## Atg17 – Autophagy-related 17, isoform B, Drosophila melanogaster

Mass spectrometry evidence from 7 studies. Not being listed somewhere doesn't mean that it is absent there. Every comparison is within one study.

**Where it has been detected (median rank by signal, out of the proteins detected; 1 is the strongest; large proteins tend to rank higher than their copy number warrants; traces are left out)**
S2R+ cells | #2600 of 4200 (1 study)
testis | #3500 of 5700 (1 study)
prepupa | #4000 of 6900 (1 study)

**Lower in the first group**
P. entomophila infection (16 h) vs uninfected [dissected guts of adult female Drosophila melanogaster]: 1.6× (n=5)
Fl(2)d knockdown vs lacZ control knockdown [Drosophila S2R+ cells]: 1.8× (n=4)

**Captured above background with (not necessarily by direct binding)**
Golgi Mgat2-TurboID vs cytosolic V5-TurboID labeling [NeutrAvidin pull-downs of biotinylated proteins from fat body of Drosophila melanogaster larvae 6 h after wing imaginal disc ablation]: 3.9× (n=3)
ER BirA*G3-ER vs cytosolic V5-TurboID labeling [NeutrAvidin pull-downs of biotinylated proteins from fat body of Drosophila melanogaster larvae 6 h after wing imaginal disc ablation]: 3.9× (n=3)
active TurboID-Rab2 Q65L vs inactive TurboID-Rab2 S20N [streptavidin pull-downs of biotinylated proteins from flies with pan-neuronal expression of TurboID-Rab2]: 3.5× (n=4)
MIM-Emerald pull-down vs yw control pull-down [anti-GFP pull-downs from salivary glands of third instar Drosophila melanogaster larvae]: 4.8× (n=4)